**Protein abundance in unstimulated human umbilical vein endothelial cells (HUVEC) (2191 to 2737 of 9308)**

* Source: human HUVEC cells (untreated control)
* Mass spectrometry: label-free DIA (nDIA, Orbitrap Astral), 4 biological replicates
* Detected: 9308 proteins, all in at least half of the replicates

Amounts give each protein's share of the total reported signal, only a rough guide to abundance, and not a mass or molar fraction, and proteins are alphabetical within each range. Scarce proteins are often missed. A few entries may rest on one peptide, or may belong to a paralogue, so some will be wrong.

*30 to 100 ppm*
AAAS; AAMDC; ABCD2; ABCF3; ABHD10; ABRACL; ACOX1; ACP2; ACTL6B; ADA.
ADAM9; AFAP1; AGGF1; AIDA; AKR1C1; AKR7L; ALAD; ALDH3B1; ALDH4A1; ANKRD17.
ANO10; APPL1; ARFGAP1; ARFGAP2; ARFGEF1; ARGLU1; ARL6IP4; ARMC1; ARMC6; ARMCX3.
ATF1; ATG4B; ATG7; ATP2B3; ATP6AP1; ATP6V1C1; ATP6V1F; ATP6V1H; AUP1; BAZ1B.
BCAM; BCL2L1; BCL7B; BCS1L; BGN; BMS1; BOP1; BRD4; C3orf49; CAMK2G.
CAMK4; CAP2; CASD1; CASP6; CASP7; CBX5; CCDC22; CCDC66; CCDC93; CCN2.
CD109; CD46; CD81; CDC42BPA; CDC73; CDIPT; CDK11B; CDK18; CDK5RAP3; CDK9.
CEP44; CEPT1; CFAP20; CHD1L; CHERP; CHMP2A; CHMP2B; CHMP3; CHORDC1; CIAO2B.
CLEC14A; CLPB; CLPTM1L; CLUH; CMSS1; CMTM6; CNOT2; CNOT3; CNOT7; COASY.
COG6; COL4A2; COPS7B; CORO1A; CORO7; COX6A1; CPD; CSTF1; CSTF2; CTSK.
CUL1; CUL2; CUL3; CUL5; CXorf38; CYP51A1; DAG1; DCTN4; DDRGK1; DDX18.
DDX41; DENR; DERL1; DHX29; DHX30; DIP2B; DNAAF5; DNAJA3; DNAJC11; DNMBP.
DNMT1; DPM3; DPP7; DRG2; DUOX2; ECE1; EFEMP1; EGLN3; EIF2B2; EIF2B5.
ELP1; ELP3; EMC7; EML3; EML4; ENG; ENY2; EPHA7; EPN2; EPN3.
EPS8L2; ERC1; ERMP1; EXOC2; EXOC3; EXOC4; EXOC6B; EXOC7; EXOC8; EXOSC5.
EXOSC6; EXOSC8; FAH; FAHD2A; FAM114A2; FAR1; FAT2; FBLN5; FKBP5; FKBP8.
FLAD1; FMNL2; FNDC3B; FOXK1; FOXRED1; FTH1; GABARAPL1; GADD45GIP1; GALE; GALNT7.
GATD1; GBP1; GCA; GCDH; GCLC; GCLM; GET4; GFPT2; GGT5; GIGYF2.
GIMAP8; GIPC1; GIT1; GLA; GLIPR2; GLRX5; GLYR1; GMFB; GMPPA; GNE.
GOLGA3; GOLT1B; GOPC; GPAA1; GPKOW; GRSF1; GRWD1; GSTM5; GTF2F1; GUK1.
GYS1; HBS1L; HDAC6; HDHD5; HECTD1; HIGD1A; HIP1R; HLA-B; HMGCL; HMGCS1.
HNRNPH2; HOMER3; HSBP1; HTATIP2; IDH3B; IDH3G; IFT25; ILKAP; ILVBL; IMP3.
IMP4; IMPDH1; INPP5F; IRAK4; IRF2BP2; IRF2BPL; ISOC2; ITGB4; ITPA; ITPR2.
ITPRID2; ITPRIP; KDM6B; KNSTRN; KRAS; KYAT3; LACTB; LAMC1; LAMC3; LANCL2.
LARP4; LIMS1; LLPH; LMCD1; LOC102724159; LPCAT3; LRPAP1; LRRC57; LRRC8A; LRRC8C.
LRRFIP1; LSM1; LSM14A; LSM5; LTV1; LUC7L3; LYAR; LYPLAL1; MAD2L1; MAGEF1.
MAN2A1; MAN2C1; MAPK14; MCFD2; MCU; MEMO1; METTL26; MICAL2; MIX23; MMGT1.
MMP24; MMS19; MON2; MRPL1; MRPL15; MRPL2; MRPL23; MRPL27; MRPL37; MRPL46.
MRPL47; MRPL49; MRPS17; MRPS28; MRPS33; MRPS9; MSH2; MTOR; MTPAP; MTX2.
MVD; MYO1B; MYO1D; NAA25; NAB1; NACC1; NDUFA11; NDUFA12; NDUFA3; NDUFB5.
NDUFB6; NDUFS4; NEK7; NELFCD; NFU1; NHLRC2; NIP7; NIPSNAP1; NIPSNAP2; NME3.
NOB1; NOSTRIN; NTMT1; NUDCD1; NUDT16; NUDT3; NUDT4; NUDT4B; NUFIP2; NUMBL.
NUP50; NUP54; NUP62; NXF1; NXN; OGA; OGFR; OGT; OSBPL9; OXA1L.
OXCT1; PAK1; PALS2; PAWR; PCBD1; PCM1; PCYT2; PDCD11; PDCL; PDE12.
PDLIM2; PDPR; PDS5A; PEF1; PEX11B; PEX14; PFDN4; PFKFB4; PGP; PIGS.
PIGT; PIK3C2A; PITPNA; PLAA; PLCG1; PNPLA6; PNPO; POFUT2; POLD1; POLDIP2.
POLR1G; POLR2C; POLR2H; PON2; POP1; POTEKP; PPIE; PPIL4; PPP1R2B; PPP4C.
PPP6C; PPP6R3; PRKACA; PRKAG1; PRKAG2; PRPSAP2; PRRC2A; PRSS23; PSME3IP1; PTCD3.
PTDSS1; PTGR1; PTK7; PURA; PURB; PUS1; QSOX1; QTRT1; RAB22A; RAB27B.
RAB3C; RAB5IF; RAB8A; RABEP2; RAE1; RASA1; RBBP8; RBFOX2; RBM42; RDH14.
RFC5; RHOT1; RIC8A; RMDN3; RNF213; RNMT; ROCK1; RP2; RPE; RPL37A.
RPRD1B; RRAGB; RRP15; RRP1B; RRP9; RUFY1; SAP18; SART1; SCAMP1; SCARB1.
SCD; SCRIB; SCYL2; SDF2; SDF2L1; SEC14L2; SEC16A; SEC24B; SEH1L; SELENOH.
SEPHS1; SGPL1; SH3GLB2; SH3KBP1; SHC1; SHPK; SIX5; SKIC2; SKIC3; SKIC8.
SLC12A2; SLC12A4; SLC25A10; SLC25A12; SLC39A7; SLTM; SMAD1; SMAD3; SMAD9; SMAP.
SMC2; SMC4; SMS; SMYD5; SNF8; SNX17; SNX4; SOD2; SP100; SPAG9.
SPART; SPTLC1; SRA1; SRSF5; STAT6; STING1; STK39; STRN3; STUB1; STX5.
STX7; STXBP3; SUPT5H; SVIL; SYNPO; TACC1; TAOK1; TAOK3; TBC1D15; TBCE.
TBK1; TBL2; TBL3; TCEA1; TCEA2; TGFB1I1; THOC2; THUMPD1; THYN1; TIMM10.
TIMM8B; TIPRL; TKFC; TMBIM6; TMED4; TMEM165; TMEM263; TMX4; TNFSF4; TOMM20.
TOMM34; TRIM21; TRIM22; TRIP12; TSC22D1; TSNAX; TSPO; TYMS; UBA5; UBE2G1.
UBE2O; UBE2R2; UBE2V2; UBE4A; UBL5; UBTF; UCHL5; UFC1; USP4; USP8.
UTP14A; UTP15; VAC14; VAMP5; VPS13C; VPS16; VPS18; VPS25; VPS26C; VPS35L.
VPS4A; WASL; WDFY1; WDR11; WDR3; WDR33; WDR36; WDR5; WFS1; WIPF1.
YARS2; YLPM1; ZC3H11A; ZDHHC13; ZNF140; ZNRD2; ZW10.